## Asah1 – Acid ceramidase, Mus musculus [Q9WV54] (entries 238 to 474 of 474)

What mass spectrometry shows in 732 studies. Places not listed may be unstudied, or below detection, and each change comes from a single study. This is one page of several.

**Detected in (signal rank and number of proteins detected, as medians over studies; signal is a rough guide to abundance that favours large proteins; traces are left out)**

- frontal cortex	no. 2300 of 5400 (2 studies, 2000 to 2500)
- retinal progenitor cells	no. 2100 of 4700 (1 study)
- CGR8 cells	no. 2400 of 6000 (1 study)
- skeletal muscle	no. 1900 of 3700 (8 studies, middle half 1600 to 2200)
- Hepa 1-6 cells	no. 2500 of 6100 (2 studies, 2400 to 2600)
- medial prefrontal cortex	no. 1600 of 2400 (1 study)
- rectus femoris muscle	no. 1700 of 2700 (1 study)
- alveolar type 2 cells	no. 2000 of 3700 (1 study)
- activated splenocytes	no. 2300 of 5000 (1 study)
- Ba/F3 cells	no. 2400 of 5300 (2 studies, 1800 to 2900)
- heart left ventricle	no. 2300 of 5000 (3 studies, 1700 to 2400)
- left ventricle	no. 2300 of 4900 (4 studies, 1800 to 2400)
- striatum	no. 2500 of 5700 (7 studies, 1600 to 2900)
- cultured hippocampal neurons	no. 2200 of 4400 (1 study)
- LLC cells	no. 2400 of 5500 (1 study)
- right ventricle	no. 2300 of 4900 (3 studies, 1900 to 2500)
- fetal liver HSPCs	no. 2100 of 3800 (1 study)
- cytotoxic T cells	no. 2700 of 6600 (5 studies, 1800 to 3100)
- embryo	no. 2600 of 5700 (1 study)
- morula	no. 2000 of 3300 (1 study)
- heart infarct border zone	no. 1900 of 2900 (1 study)
- Hoxb8-FL cells	no. 1800 of 2600 (1 study)
- T cells	no. 3100 of 7400 (1 study)
- CD8+ T cells	no. 3000 of 6900 (8 studies, middle half 2400 to 3400)
- blood basophils	no. 2200 of 3700 (1 study)
- mixed forebrain culture	no. 2200 of 3300 (1 study)
- MEF cells	no. 2700 of 5100 (1 study)
- naive CD4+ T cells	no. 2400 of 4200 (2 studies, 2300 to 2600)
- NCU10K cells	no. 2300 of 3600 (1 study)
- hippocampal graft (Homo sapiens with Mus musculus)	no. 3400 of 7600 (1 study)
- lung adenocarcinoma cells	no. 3000 of 5500 (1 study)
- cortical neurons (Mus musculus with West Nile virus)	no. 2800 of 4800 (1 study)
- mini-oocytes	no. 3200 of 6000 (1 study)
- neocortex	no. 3000 of 5100 (1 study)
- T-cell blasts	no. 2700 of 4100 (1 study)
- somites	no. 3700 of 7500 (1 study)
- posterior presomitic mesoderm	no. 3700 of 7400 (1 study)
- BMA3.1A7 cells	no. 3300 of 5500 (1 study)
- Hoxb8 progenitor cells	no. 3100 of 4800 (1 study)
- anterior presomitic mesoderm	no. 4000 of 7500 (1 study)
- lymph node T cells	no. 4200 of 7000 (1 study)
- head	no. 4000 of 5800 (1 study)
- B cells	no. 4500 of 6800 (2 studies, 3900 to 5000)

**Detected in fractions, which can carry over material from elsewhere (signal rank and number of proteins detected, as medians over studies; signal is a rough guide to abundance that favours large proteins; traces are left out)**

- 8661 pancreatic cancer cells, culture medium	no. 17 of 2600 (1 study)
- MC38 cells, culture medium	no. 24 of 1800 (1 study)
- 9091 pancreatic cancer cells, culture medium	no. 55 of 2700 (1 study)
- brain endothelial cells, culture medium	no. 180 of 2000 (1 study)
- brain microvessels, microvascular fragments	no. 420 of 9100 (1 study)
- pancreatic cancer cells, culture medium	no. 250 of 2800 (1 study)
- kidney tubular epithelial cells, mitochondria	no. 200 of 1400 (1 study)
- bone marrow-derived macrophages, phagosomes	no. 260 of 2100 (1 study)
- bone marrow neutrophils, neutrophil extracellular traps	no. 440 of 4600 (1 study)
- fibroblasts, culture medium	no. 290 of 1900 (2 studies, 210 to 370)
- dermal fibroblasts, culture medium	no. 150 of 510 (3 studies, 96 to 400)
- B16-F10 cells, extracellular vesicles	no. 260 of 1400 (2 studies, 200 to 320)
- astrocytes, culture medium	no. 410 of 3400 (1 study)
- primary myoblasts, cytoplasm	no. 440 of 3800 (1 study)
- embryonic fibroblasts, culture medium	no. 330 of 2200 (2 studies, 210 to 450)
- gonadal white adipocytes, culture medium	no. 600 of 6900 (1 study)
- reprogrammed hepatocytes, culture medium	no. 310 of 1700 (1 study)
- B16-F1 cells, extracellular vesicles	no. 290 of 1500 (1 study)
- bone marrow, membranes	no. 720 of 8500 (1 study)
- B16-F1R2 cells, extracellular vesicles	no. 310 of 1500 (1 study)
- embryonic fibroblasts, membranes	no. 490 of 3700 (1 study)
- mesothelial cells, membranes	no. 630 of 6000 (1 study)
- RAW264.7 cells, phagosomes	no. 440 of 2800 (1 study)
- dental epithelium, nucleus	no. 410 of 2000 (1 study)
- brain, myelin	no. 300 of 1000 (1 study)
- brain, mitochondria	no. 500 of 2700 (2 studies, 480 to 520)
- bone marrow-derived dendritic cells, phagosomes	no. 460 of 2300 (1 study)
- brain and spinal cord, myelin	no. 660 of 4400 (1 study)
- small intestinal epithelial cells, membranes	no. 840 of 6400 (1 study)
- primary hepatocytes, culture medium	no. 580 of 2900 (1 study)
- bone marrow neutrophils, neutrophil extracellular traps (Mus musculus with SFTS virus)	no. 710 of 4200 (1 study)
- GT1-7 cells, light organelle pellet	no. 660 of 3500 (1 study)
- brain, synaptosomes	no. 490 of 1800 (1 study)
- lung, soluble fraction	no. 520 of 1900 (1 study)
- C2C12 cells, cytoplasm	no. 1000 of 6900 (1 study)
- lung, extracellular vesicles	no. 630 of 2600 (1 study)
- cortical neurons, membranes	no. 550 of 1900 (1 study)
- hippocampus, synaptosomes	no. 930 of 5600 (2 studies, 860 to 1000)
- spleen, integral membranes	no. 600 of 2200 (1 study)
- liver, mitochondria	no. 620 of 2200 (2 studies, 470 to 770)
- SCLC cells, extracellular vesicles	no. 630 of 2300 (1 study)
- brain endothelial cells, extracellular vesicles	no. 950 of 4900 (1 study)
- brown adipose tissue, mitochondria	no. 890 of 4300 (1 study)
- lung, integral membranes	no. 640 of 2200 (1 study)
- hepatic stellate cells, membranes	no. 870 of 3900 (1 study)
- cerebral cortex, synaptosomes	no. 1100 of 6400 (2 studies, 900 to 1300)
- inferior colliculus, synaptosome-enriched P2 fraction	no. 970 of 4700 (1 study)
- heart, mitochondria	no. 780 of 3000 (1 study)
- brain, extracellular vesicles	no. 880 of 3700 (1 study)
- cancer-associated fibroblasts, culture medium	no. 880 of 3400 (1 study)
- hepatic stellate cells, cytosol	no. 850 of 3100 (1 study)
- brain, membranes	no. 990 of 3900 (3 studies, 910 to 1100)
- small intestinal epithelial cells, cytosol	no. 1100 of 4900 (1 study)
- bone marrow, cytoplasm	no. 1400 of 7300 (1 study)
- liver, cytoplasm	no. 1300 of 6600 (1 study)
- GT1-7 cells, mitochondria	no. 1000 of 3400 (1 study)
- striatum, synaptosomes	no. 1800 of 7800 (1 study)
- cerebral cortex, cytosol	no. 2300 of 8200 (1 study)
- cerebral cortex, synaptoneurosomes	no. 2400 of 8600 (1 study)

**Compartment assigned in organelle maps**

- lysosome	E14TG2a cells

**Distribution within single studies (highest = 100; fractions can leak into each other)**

- mesangial cells 100, podocytes 35, glomerular endothelial cells 32
- lung 100, spleen 18, kidney 6, thymus 1
- microglia 100, cultured microglia 71, BV-2 cells 3
- gonadal adipose tissue 100, subcutaneous white adipose tissue 80, lung 77, spleen 75, down to skeletal muscle 31
- dorsal root ganglion 100, sciatic nerve 84, dorsal spinal cord 64, paw skin 50
- fractions of 4T1 cells: motile vesicles 100, 2800 g pellet 27, blebbisomes 25, large extracellular vesicles 11, down to small extracellular vesicles 6

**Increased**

- conditioned medium of lethally irradiated mouse 3T3-J2 fibroblast feeder cells; low-quality vs standard-quality feeder layer, medium at 16 h: 3.6× (n=3)
- adipocyte-derived extracellular vesicles from epididymal white adipose tissue of male C57BL/6J mice, isolated by ultracentrifugation; obese vs lean mice, ultracentrifugation-isolated AdEVs: 2.3× (n=4)
- aorta arch of adult male Ldlr-/- mice; high-fat diet vs normal chow diet: 2.4× (n=5)
- aorta segments of adult male Apoe-/- mice; angiotensin II infusion vs saline: 1.7× (n=48)
- aorta segments of adult male Ldlr-/- mice; angiotensin II infusion vs saline: 2× (n=48)
- aorta of Ldlr-deficient mice; high-fat diet vs regular chow diet, 6 months: 1.9× (n=4)
- mouse Ba/F3 cells expressing FLT3-ITD with the insertion in the juxtamembrane domain; quizartinib (24 h) vs untreated: 2× (n=4)
- mouse Ba/F3 cells expressing FLT3-ITD with the insertion in the tyrosine kinase domain; quizartinib (24 h) vs untreated: 1.7× (n=4)
- blastocysts from C57BL/6J female x PWK/PhJ male mice, cultured in vitro from 8-cell embryos vs full-grown oocytes of C57BL/6J female mice; blastocyst vs full-grown oocyte: quantified only in Blastocyst (n=2)
- cytoplasmic fraction of bone marrow cells from INR leukemic mice co-cultured with bone marrow endothelial cells; Compound 27 Elovl1 inhibitor (5 days) vs vehicle: 1.9× (n=3)
- brain of C57BL/6J mice; 4 weeks vs 1 week of age: 1.7× (n=9)
- crude synaptic vesicle fraction from brains of mice; 3 months vs 1 month old, wild type: 1.8× (n=3)
- crude synaptic vesicle fraction from brains of mice; 10 months vs 1 month old, wild type: 2.9× (n=3)
- conditioned serum-free medium of differentiated C2C12 myotubes; insulin (10 nM, 6 h) vs untreated: 1.7× (n=5)
- mouse C3H10T1/2 cells; Acly shRNA knockdown vs control: 1.6× (n=3)
- CD8 T cells from spleen of mice; Ant2 knockout vs wild type: 1.5× (n=5)
- CD8+ T cells from wild-type mice; Foxk1 knockout vs wild type, CD3/CD28 stimulation for 24 h: 1.7× (n=4)
- corpus callosum of mice; lysolecithin lesion at 7 dpi vs no injection: 1.6× (n=4)
- corpus callosum of mice; lysolecithin lesion at 14 dpi vs no injection: 1.7× (n=5)
- mouse embryonic fibroblasts and early iPSC colonies during reprogramming with Yamanaka factors; CYLD-deficient vs wild-type, day 3 of reprogramming: 1.8× (n=3)
- conditioned Opti-MEM medium (secretome) of doxycycline-induced Cas9 mouse embryonic fibroblasts; Dmxl1 and Dmxl2 double knockout vs control sgRNA: 5.6× (n=5)
- 46C mouse embryonic stem cells; 2i + LIF medium vs serum + LIF medium: 1.5× (n=2)
- mouse CCE embryonic stem cells; Lsd1 knockout vs wild type: 1.6× (n=4)
- epididymal visceral white adipose tissue of mice; 8 weeks high-fat diet vs 8 weeks regular chow: 3× (n=5)
- epididymal visceral white adipose tissue of mice; 4 weeks high-fat diet then 4 weeks chow vs 8 weeks regular chow: 3× (n=5)
- frontal cortex of wild-type mice; 18 months vs 10 weeks of age: 2× (n=4)
- medium conditioned for 24 h by gonadal white adipose tissue adipocytes from high-fat-diet-fed mice; medium from Atg7 knockout adipocytes vs medium from wild type adipocytes, both on high-fat diet: 1.8× (n=4)
- mouse H2.35 liver epithelial cells; 0.3 µM remdesivir plus 6 µM ivermectin vs infected DMSO control: 4.1× (n=3)
- mouse H2.35 liver epithelial cells; 6 µM ivermectin vs infected DMSO control: 4.4× (n=3)
- mouse H2.35 liver epithelial cells; 10 µM remdesivir vs infected DMSO control: 2.1× (n=3)
- heart tissue of mice; heterozygous Chchd10 mutant knock-in vs wild type: 1.8× (n=4)
- hearts of mice; AAV wild-type Rbm20 vs PBS, in wild-type mice: 1.3× (n=4)
- neutrophils differentiated from mouse Hoxb8 cells for 4 days vs mouse Hoxb8 cell-derived progenitors, before differentiation; day 4 neutrophils vs day 0 progenitors, control cells: 5.6× (n=3)
- mini-gut organoids grown from mouse Lgr5+ intestinal stem cells in Matrigel; differentiated enterocyte-like state (Wnt inhibition with IWP-2) vs crypt-like state (Wnt stimulation with CHIR99021): 1.6× (n=3)
- mini-gut organoids grown in Matrigel from mouse Lgr5+ intestinal stem cells; differentiated (Wnt inhibition, IWP-2) vs crypt-like (Wnt stimulation, CHIR99021): 1.6× (n=3)
- kidney of adult mice; unilateral ureteral obstruction vs sham operation: 120× (n=5)
- kidney of mice with hepatocyte-specific Uox deletion and control mice; liver-specific Uox knockout vs control: 1.6× (n=6)
- left atrium of male C57BL/6J mice; old (20 months) vs young (3 months): 1.5× (n=5)
- left ventricle of male C57BL/6J mice; old (20 months) vs young (3 months): 1.7× (n=5)
- liver of C57BL/6N-background mice; Apc/Smad4 intestinal cancer cachexia vs wild-type littermates, males: 1.3× (n=2)
- peptidisc membrane protein library from liver of mice; high-fat diet with ethanol in drinking water vs untreated: 8.8× (n=3)
- liver of mice; liver-specific Lonp1 knockout vs wild type: 1.6× (n=3)
- cytoplasmic fraction of livers from 3-month-old C57BL/6 mice; hepatocyte-specific Atg7 knockout vs control: 2×
- cytoplasmic fraction of livers from 3-month-old C57BL/6 mice; hepatocyte Atg7 knockout with p62 S351A vs control: 1.8×
- cultured primary mouse mast cells; IL-4 vs untreated: 1.9× (n=4)
- cultured primary mouse mast cells; IgE and IL-4 vs untreated: 2.3× (n=4)
- cultured primary mouse mast cells; IL-4 and IL-33 vs untreated: 2.2× (n=4)
- cultured primary mouse mast cells; IgE, IL-4 and IL-33 vs untreated: 2.3× (n=4)
- mouse embryonic fibroblast (MEF) cells; osmotic stress (sucrose 450 mosm/L, 24 h) vs control medium, both mock transfected: 2.8× (n=5)
- mouse embryonic fibroblast (MEF) cells; osmotic stress (sucrose 450 mosm/L, 24 h) vs control medium, both Bpgm knockdown: 2.8× (n=5)
- primary myoblasts isolated from mouse gastrocnemius muscle and expanded in culture; ERK inhibitor (24 h) vs DMSO: 1.6× (n=3)
- secreted proteins in conditioned medium of mouse prostate organoids carrying a doxycycline-inducible ERG vector; doxycycline-induced ERG expression vs untreated: 2.1× (n=4)
- neural retina of mice; AdipoR1 knockout vs wild type: quantified only in AdipoR1 KO retina (n=6)
- retinas of young adult C57BL/6J mice raised in the dark until P28 then in cyclic light; rd10 retinal degeneration vs wild type: 1.7× (n=6)
- right atrium of male C57BL/6J mice; old (20 months) vs young (3 months): 1.8× (n=5)
- right ventricle of mice; Pkp2 conditional knockout vs control: 1.5× (n=5)
- right ventricle of male C57BL/6J mice; old (20 months) vs young (3 months): 1.7× (n=5)
- spleen of C57BL/6J mice; 4 weeks vs 1 week of age: 3× (n=10)
- testis of 11-month-old male mice; human aromatase overexpression (AROM+) vs wild type: 2.3× (n=3)
- testes of adult mice; Mov10l1 conditional knockout vs littermate control: 2.3× (n=5)
- testis of six-week-old male C57 mice; NHWD870 (4 mg/kg, 3 weeks) vs untreated: 1.7× (n=3)
- triceps muscle of mice; exercise training vs sedentary: 2.1× (n=5)
- ventricular septum of male C57BL/6J mice; old (20 months) vs young (3 months): 1.7× (n=5)

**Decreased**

- secreted proteins in concentrated culture supernatant of mouse 9091 pancreatic cancer cells; trametinib plus nintedanib (3 days) vs untreated: 3.9× (n=3)
- secreted proteins in concentrated culture supernatant of mouse 9091 pancreatic cancer cells; trametinib plus nintedanib (7 days) vs untreated: 3.9× (n=3)
- splenic B cells from Cd23-cre mice activated for 24 h on CD40L-expressing feeder cells with IL-4; Eif4a1 knockout vs wild type: 2.1× (n=3)
- primary B cells from mouse lymph nodes; activated vs naive: 3.8× (n=3)
- bone marrow-derived macrophages from C57BL/6 mice differentiated in culture with M-CSF; PGN4.9 nanoadjuvant vs no nanoadjuvant, in IL-4-polarised macrophages: 3× (n=3)
- bronchoalveolar lavage fluid of mice; LPS (48 h) vs unchallenged, mannose receptor knockout mice: 3×
- CD8+ T cells from wild-type mice; CD3/CD28 stimulation for 48 h vs not stimulated, Foxk1 knockout: 4.3× (n=4)
- decellularized extracellular matrix of colon from mice; DSS colitis day 10 vs healthy: 13× (n=5)
- decellularized extracellular matrix of colon from mice; DSS colitis day 80 vs healthy: 2.3× (n=5)
- primary cortico-hippocampal neurons from Atg16l1flox:CAG-CreTmx mice cultured in vitro; Atg16l1 knockout (tamoxifen) vs wild type (ethanol): 1.9× (n=3)
- cytotoxic CD8+ T cells (CTL) generated in culture from P14 TCR-transgenic mouse lymphocytes; TCR restimulation (4 h) vs unstimulated: 3.7× (n=3)
- mouse embryonic fibroblasts and early iPSC colonies during reprogramming with Yamanaka factors; day 3 vs day 0 of reprogramming, wild-type: 2.3× (n=3)
- mouse embryonic fibroblasts and early iPSC colonies during reprogramming with Yamanaka factors; day 3 vs day 0 of reprogramming, CYLD-deficient: 1.7× (n=3)
- mouse embryonic stem cells (E14TG2a) differentiated towards epiblast-like cells; 24 h of epiblast-like cell induction vs untreated: 1.8× (n=4)
- mouse embryonic stem cells (E14TG2a) differentiated towards epiblast-like cells; 48 h of epiblast-like cell induction vs untreated: 2.6× (n=4)
- mouse embryonic stem cells (E14TG2a) differentiated towards epiblast-like cells; 72 h of epiblast-like cell induction vs untreated: 1.8× (n=4)
- mouse E14Tg2a embryonic stem cells; serum/LIF steady state vs 2iL ground state: 1.7× (n=3)
- mouse CCE embryonic stem cells; wild-type LSD1 rescue vs Lsd1 knockout: 1.5× (n=4)
- mouse CCE embryonic stem cells; catalytic-mutant LSD1 (A540E/K662A) rescue vs Lsd1 knockout: 1.4× (n=4)
- epiblast-like cells differentiated for 48 h from mouse J1 embryonic stem cells vs naive mouse J1 embryonic stem cells cultured in 2i/LIF; epiblast-like cells (48 h differentiation) vs naive embryonic stem cells, both wild type: 1.8× (n=3)
- mouse embryonic stem cell-derived gastruloids; 48 h vs 0 h: 1.7× (n=3)
- Hoxb8-derived mouse macrophages; Borcs7 knockout vs vector control: 1.5× (n=8)
- immortalized mouse macrophages (wild type); LPS (24 h) vs untreated: 1.6× (n=3)
- immortalized mouse macrophages with CRISPR MARCKS knockout; LPS (24 h) vs untreated, in MARCKS knockout cells: 1.7× (n=3)
- J774.2 mouse macrophage cells; Mycobacterium tuberculosis infection (MOI 5, 24 h) vs uninfected: 1.6× (n=3)
- mouse MBEC4 brain microvascular endothelial cells; low arginine vs normal arginine medium, both with GCN2iB: 1.6× (n=3)
- CD11b-positive microglia isolated from cerebrum of mice; APP NL-G-F knock-in vs wild type, 12 months old: 1.5× (n=3)
- purified monocytic myeloid-derived suppressor cells differentiated ex vivo from bone marrow of C57BL/6 mice vs ex vivo differentiated bone marrow-derived myeloid cells of C57BL/6 mice cultured in B16F0-MCSF conditioned medium; monocytic MDSC vs TAM: 3× (n=3)
- MutuDC dendritic cell line from mouse; CpG vs mock: 1.9× (n=3)
- oocytes isolated from mouse ovaries; postnatal day 5 vs day 2: quantified only in P2 (n=6)
- conditioned medium of cultured pancreatic cancer cells derived from KPCP mouse tumors; BB94 vs DMSO: 1.8× (n=3)
- primary hepatocytes isolated from liver of adult male C57BL/6NTac mice and 2D-cultured vs liver of adult male C57BL/6NTac mice; 24 h 2D culture of primary hepatocytes vs whole liver: 1.7× (n=8)
- subcutaneous white adipose tissue of adult male C57BL/6 mice; high-fat diet vs control diet: 2.2× (n=6)

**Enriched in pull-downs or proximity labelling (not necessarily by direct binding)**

- biotin-labeled proteins enriched from mouse cerebellum after in vivo photo-proximity labeling with GRID2 nanobody Nb381-DBF and labeling reagent 1; light irradiation (100 mA) vs no light: 2.3× (n=2)
- anti-HA pull-downs from immortalized mouse embryonic fibroblasts; LysoTag lysosome IP vs mock IP, wild-type VPS35: 27× (n=6)
- anti-HA pull-downs from immortalized mouse embryonic fibroblasts; LysoTag lysosome IP vs mock IP, VPS35 D620N: 34× (n=6)
- anti-HA pull-downs from homozygous VPS35 D620N knock-in mouse embryonic fibroblasts; LysoTag lysosome IP vs mock IP: 12× (n=6)
- lysosomal immunoprecipitates from doxycycline-inducible Cas9 mouse embryonic fibroblasts expressing TMEM192 tags; TMEM192-3xHA Lyso-IP vs TMEM192-2xFlag control IP: 3.2× (n=4)
- acyl-biotin exchange pull-downs from immortalized mouse bone marrow-derived macrophages; hydroxylamine-treated vs no-hydroxylamine control, untreated cells: 7× (n=3)
- acyl-biotin exchange pull-downs from immortalized mouse bone marrow-derived macrophages; hydroxylamine-treated vs no-hydroxylamine control, LPS-stimulated cells: 14× (n=3)
- lysosome immunoprecipitates from liver of adult mice; LysoTag (L+) lysosome IP vs control (L-) IP: 80× (n=3)
- anti-HA lysosome immunoprecipitates from mouse Neuro-2a neuroblastoma cells; TMEM192-3xHA anti-HA LysoIP vs untagged background, cells without human APOE: 32× (n=3)
- anti-HA lysosome immunoprecipitates from mouse Neuro-2a neuroblastoma cells; TMEM192-3xHA anti-HA LysoIP vs untagged background, cells expressing human APOE3: 25× (n=3)
- anti-HA lysosome immunoprecipitates from mouse Neuro-2a neuroblastoma cells; TMEM192-3xHA anti-HA LysoIP vs untagged background, cells expressing human APOE4: 45× (n=3)

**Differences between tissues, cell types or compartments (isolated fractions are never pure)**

- extracellular vesicles from mouse 4T1 breast cancer cells; MoVes vs small EVs: 20× higher (n=3)
- extracellular vesicles from mouse 4T1 breast cancer cells; MoVes vs large EVs: 7.6× higher (n=3)
- Mus musculus bone marrow monocytes; CD11b-high vs CD11b-low precursors, both from control mice: 1.5× higher (n=4)
- Mus musculus brain; pericentric heterochromatin vs whole nuclei, brain: quantified only in brain nuclei (n=3)
- Mus musculus; brain capillary fraction vs whole brain lysate: 2.7× higher (n=4)
- Mus musculus; isolated brain endothelial cells vs full brain tissue: 5.4× higher (n=4)
- Mus musculus; GFP-positive interneurons vs GFP-negative cells, both from sham mice: 3× lower (n=6)
- Mus musculus; GFP-positive interneurons vs GFP-negative cells, both sham: 3× lower (n=6)
- FACS-sorted cells from mouse embryonic stem cell-derived gastruloids; RFP-positive vs reporter-negative cells: 2.5× higher (n=3)
- Mus musculus; villi vs crypts, both pair-fed: 1.6× higher (n=7)
- Mus musculus nuclear extract; kidney vs liver, ZT4: 2.3× higher (n=3)
- hepatocytes sorted by CD73 and E-cadherin from mouse liver; lobule layer 8 vs lobule layer 1: 1.8× lower (n=5)
- Mus musculus; lung vs kidney: 14× higher (n=3)
- Mus musculus membranes; lung vs liver: 2.1× higher (n=3)
- Mus musculus nuclear extract; lung vs liver, ZT7: 3.2× higher (n=3)
- Mus musculus; mesangial cells vs endothelial cells: 3.1× higher (n=5)
- Mus musculus; sorted mast cells vs total peritoneal exudate cells: 2.7× lower (n=6)
- Mus musculus; pDC vs cDC1: 1.7× lower (n=4)
- Mus musculus; pDC vs cDC2: 2× lower (n=4)
- Mus musculus; outer nuclear layer vs photoreceptor segments, in control mice: 4.1× higher (n=6)
- Mus musculus; thymus vs spleen: 14× lower (n=3)